Macaca fascicularis TDRD7 (Tudor domain-containing protein 7)

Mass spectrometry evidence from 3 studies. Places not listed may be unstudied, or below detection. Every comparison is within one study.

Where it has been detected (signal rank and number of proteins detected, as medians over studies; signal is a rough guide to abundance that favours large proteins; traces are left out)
* spinal cord: #1800 of 5200 (1 study)
* cerebral cortex: #2100 of 5300 (1 study)
* liver: #2300 of 4300 (1 study)

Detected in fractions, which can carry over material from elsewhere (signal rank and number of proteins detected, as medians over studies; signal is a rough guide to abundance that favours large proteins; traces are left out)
* cerebral cortex, synaptosomes: #940 of 7900 (1 study)